## CHLRE_09g387726v5 (Aspartate aminotransferase), Chlamydomonas reinhardtii

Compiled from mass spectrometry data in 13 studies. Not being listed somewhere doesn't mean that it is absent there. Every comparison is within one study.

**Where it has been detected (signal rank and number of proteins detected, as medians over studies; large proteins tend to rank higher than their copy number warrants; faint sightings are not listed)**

- cultured cells	rank 200 of 2600 (11 studies, middle half 150 to 290)

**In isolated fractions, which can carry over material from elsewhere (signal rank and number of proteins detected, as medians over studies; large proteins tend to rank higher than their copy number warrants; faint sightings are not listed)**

- cultured cells, thylakoids	rank 170 of 2200 (1 study)
- cultured cells, membranes	rank 170 of 1800 (1 study)

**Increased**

- Chlamydomonas reinhardtii CC-4349 cells grown photoautotrophically; very low CO2 (24 h) vs high CO2, in wild type: 2× (n=6)